**Homo sapiens Bcl-2 homologous antagonist/killer (BAK1) (entries 1 to 153 of 306)**

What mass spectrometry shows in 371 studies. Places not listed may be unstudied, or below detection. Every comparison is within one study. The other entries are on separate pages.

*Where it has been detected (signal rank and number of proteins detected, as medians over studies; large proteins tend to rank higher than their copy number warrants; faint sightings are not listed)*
* prostate cancer organoids | #980 of 7100 (1 study)
* OECM-1 cells | #990 of 6700 (1 study)
* bile duct | #1100 of 4600 (1 study)
* rectal cancer | #1000 of 4000 (1 study)
* hepatocyte-like cells | #1100 of 3300 (1 study)
* hepatic progenitor cells | #1200 of 3400 (1 study)
* iPSC-derived cardiomyocytes | #1600 of 6300 (4 studies, 1200 to 4500)
* monocyte-derived macrophages | #1700 of 5700 (7 studies, 990 to 3800)
* MFM223 and MDA-MB-231 cells | #1800 of 6900 (1 study)
* AMO-1 cells | #1600 of 5300 (1 study)
* adipose tissue mast cells | #1300 of 3000 (1 study)
* macrophages | #1400 of 3600 (2 studies, 520 to 2300)
* CD8+ T cells | #1400 of 2900 (1 study)
* naive pluripotent stem cells | #1700 of 4300 (1 study)
* temporal artery | #1700 of 4200 (1 study)
* occipital artery | #1700 of 4200 (1 study)
* THP-1 macrophages | #1900 of 4900 (5 studies, 1300 to 3300)
* A431 cells | #2100 of 6200 (2 studies, 1300 to 2900)
* THP-1 cells | #1900 of 5000 (8 studies, middle half 1400 to 3400)
* head and neck squamous cell carcinoma tumor | #2600 of 9200 (1 study)
* cardiac organoids | #2000 of 5200 (2 studies, 1800 to 2300)
* CuFi-5 cells | #1700 of 3700 (1 study)
* IMR-90 cells | #2500 of 7500 (1 study)
* CD8+ CAR-T cells | #2300 of 6400 (1 study)
* blastocyst | #2200 of 5800 (1 study)
* adrenal gland | #2400 of 6900 (2 studies, 1400 to 3400)
* BEAS-2B cells | #2100 of 5200 (2 studies, 1700 to 2500)
* N/TERT-1 keratinocytes | #2500 of 6900 (1 study)
* iPSC-derived microglia | #2500 of 6500 (3 studies, 2000 to 4400)
* SK-BR-3 cells | #2100 of 4400 (2 studies, 2000 to 2100)
* OVSAHO cells | #2200 of 5000 (1 study)
* CD8+ T cell clones | #1700 of 2800 (1 study)
* chronic lymphocytic leukemia cells | #2000 of 4000 (2 studies, 1700 to 2400)
* RERF-LC-KJ cells | #1900 of 3300 (1 study)
* CD4+ CAR-T cells | #2400 of 5100 (1 study)
* CD4+ T cells | #2900 of 7700 (2 studies, 1800 to 4100)
* keratinocytes | #2300 of 4600 (2 studies, 1800 to 2700)
* KYSE-270 cells | #3100 of 8300 (1 study)
* microglia | #2900 of 7200 (1 study)
* left ventricle myocardium | #1800 of 2800 (1 study)
* HBLAK cells | #1700 of 2400 (1 study)
* skin mast cells | #1900 of 2900 (1 study)
* NB4 cells | #2200 of 3800 (1 study)
* brain microvascular endothelial cells | #2700 of 5900 (2 studies, 2300 to 3000)
* pancreatic cancer cell lines | #2100 of 3500 (1 study)
* leukemic stem/progenitor cells | #3100 of 7800 (1 study)
* breast tumor | #2200 of 4100 (1 study)
* skin | #2400 of 4700 (3 studies, 2200 to 3100)
* OPM-2 cells | #3200 of 8100 (1 study)
* colon mucosa | #2500 of 4900 (1 study)
* NCI-H2030 cells | #2600 of 5600 (2 studies, 2400 to 2900)
* luminal progenitor cells | #2800 of 5800 (1 study)
* LM3 cells | #2600 of 5300 (1 study)
* NCI-H292 cells | #2800 of 6000 (1 study)
* bone marrow plasma cells | #2300 of 3900 (1 study)
* SU.86.86 cells | #3300 of 7900 (1 study)
* T cells | #2700 of 5300 (2 studies, 1900 to 3500)
* peripheral blood AML blasts | #2800 of 5500 (1 study)
* iPSC-derived macrophages | #3600 of 9100 (1 study)
* AC16 cells | #3000 of 6500 (2 studies)
* embryonic stem cells | #3200 of 7200 (1 study)
* soleus muscle | #2200 of 3600 (1 study)
* craniopharyngioma | #2700 of 5300 (1 study)
* fibroblasts | #3300 of 7600 (1 study)
* DAOY cells | #3200 of 7000 (1 study)
* myocardium | #3000 of 6000 (1 study)
* SCC-25 cells | #2200 of 3300 (1 study)
* HK-2 cells | #2600 of 4600 (2 studies, 2000 to 3200)
* THP-1 cells (Homo sapiens with Semliki Forest virus) | #2700 of 4900 (1 study)
* lung tumor | #3200 of 6800 (2 studies, 3000 to 3400)
* MIA PaCa-2 cells | #3100 of 6500 (4 studies, 2600 to 3700)
* cultured cancer cells | #3500 of 8300 (1 study)
* colon | #2600 of 4400 (1 study)
* organotypic epidermis | #3200 of 6700 (1 study)
* heart | #2400 of 3600 (2 studies, 1700 to 3100)
* PSN1 cells | #3700 of 8900 (1 study)
* intracellular in epithelial cells (Pseudomonas aeruginosa with Homo sapiens) | #2600 of 4200 (1 study)
* MDA-MB-231 cells | #2900 of 5200 (10 studies, middle half 2000 to 3900)
* memory T cells | #3000 of 5500 (1 study)
* MV4-11 cells | #3500 of 7400 (3 studies, 2400 to 3600)
* HEK293T cells | #3400 of 7100 (15 studies, middle half 2400 to 4100)
* MM.1S cells | #3200 of 6100 (4 studies, 2000 to 3200)
* RKO cells | #3500 of 7300 (3 studies, 3400 to 3700)
* exocrine pancreas | #3400 of 6700 (1 study)
* intestinal epithelial cell monolayers | #3100 of 5500 (1 study)
* mobilized peripheral blood CD34+ cells | #3800 of 8300 (1 study)
* left ventricle | #3400 of 6700 (2 studies, 2100 to 4800)
* EGI-1 cells | #3200 of 5800 (1 study)
* dermal fibroblasts | #3500 of 7100 (2 studies, 2400 to 4700)
* U2OS cells | #3400 of 6700 (7 studies, 2100 to 4600)
* colon goblet cells | #3500 of 6800 (1 study)
* HEK293 cells | #3600 of 7100 (24 studies, middle half 2900 to 4700)
* DU145 cells | #3300 of 6200 (2 studies, 3200 to 3500)
* SH-SY5Y cells | #3900 of 8400 (3 studies, 3700 to 5100)
* neural stem cells | #3900 of 8400 (2 studies, 2900 to 4900)
* skin organoid epidermis | #3600 of 7100 (1 study)
* pancreatic cancer cells | #3600 of 7000 (2 studies, 2000 to 5200)
* SUM159PT cells | #3200 of 5400 (2 studies, 3000 to 3400)
* VCaP cells | #3400 of 6300 (2 studies, 3100 to 3700)
* myotubes | #3000 of 4800 (1 study)
* iPSC-derived endothelial cells | #3600 of 6700 (1 study)
* blood outgrowth endothelial cells | #4000 of 8300 (1 study)
* peripheral blood leukemia cells | #3300 of 5600 (3 studies, 2800 to 3600)
* intermediate monocytes | #2800 of 4100 (1 study)
* BT-474 cells | #3900 of 7700 (2 studies, 3300 to 4400)
* liver metastasis | #3700 of 7000 (1 study)
* pluripotent stem cells | #3300 of 5600 (1 study)
* 22Rv1 cells | #3400 of 6000 (3 studies, 3100 to 4600)
* BE(2)-C cells | #3800 of 7400 (1 study)
* T47D cells | #3300 of 5600 (1 study)
* HepG2 cells | #3900 of 7800 (9 studies, middle half 3100 to 4700)
* A375R cells | #3300 of 5600 (1 study)
* PC-3 cells | #3800 of 7200 (4 studies, 2400 to 4800)
* intestinal organoid monolayers (Homo sapiens with microbial community) | #3500 of 6300 (1 study)
* AML cells | #3400 of 6000 (3 studies, 2900 to 4100)
* LP-1 cells | #4000 of 8100 (1 study)
* breast | #3800 of 7300 (1 study)
* skin tumor | #3600 of 6500 (1 study)
* AML blasts | #3200 of 5000 (1 study)
* HaCaT cells | #4200 of 9000 (2 studies, 4000 to 4500)
* Hs 578T cells | #3400 of 5800 (1 study)
* DKFZ-BT66 cells | #3400 of 5700 (1 study)
* SK-OV-3 cells | #3100 of 4800 (1 study)
* melanoma | #3100 of 4800 (1 study)
* trophectoderm-like cells | #4200 of 8600 (1 study)
* HEK293 Flp-In cells | #4200 of 8400 (1 study)
* NB1 cells | #4200 of 8300 (2 studies, 3800 to 4600)
* MCF10A cells | #3900 of 7200 (5 studies, 2600 to 4000)
* placenta barrier model | #3900 of 7000 (1 study)
* differentiated neural progenitor cells | #3600 of 5900 (1 study)
* CaOV3 cells | #3300 of 5000 (1 study)
* mammary xenograft tumor (Homo sapiens with Mus musculus) | #4200 of 8100 (1 study)
* T-REx-293 cells | #3900 of 7100 (2 studies, 2700 to 5200)
* interventricular septum | #3500 of 5400 (1 study)
* prostate cancer cells | #4600 of 9600 (1 study)
* MDA-MB-231-LM2 cells | #3600 of 5600 (1 study)
* Jurkat cells | #4200 of 7500 (5 studies, 2600 to 4900)
* induced pluripotent stem cells | #4300 of 7900 (8 studies, middle half 4000 to 5300)
* QBI-293 cells | #4000 of 7000 (1 study)
* Panc-1 cells | #4200 of 7500 (4 studies, 3500 to 5400)
* KBM-7 cells | #4200 of 7500 (1 study)
* DKFZ-BT40 cells | #3600 of 5600 (1 study)
* LNCaP cells | #3800 of 6000 (1 study)
* liver endothelial cells | #4500 of 8400 (1 study)
* liver spheroids | #3800 of 5900 (1 study)
* OV231 cells | #4200 of 7200 (1 study)
* iPSC-derived dopaminergic neurons | #4600 of 8800 (1 study)
* bronchial epithelial cells (Homo sapiens with Severe acute respiratory syndrome-related coronavirus) | #3600 of 5400 (1 study)
* endothelial colony forming cells | #4500 of 8300 (1 study)
* 1BR3-hTERT cells | #4200 of 7400 (1 study)
* NCI-H929 cells | #4600 of 8500 (1 study)
* pancreatic islets | #4100 of 6900 (1 study)
* hESC-derived organoids | #4200 of 7200 (1 study)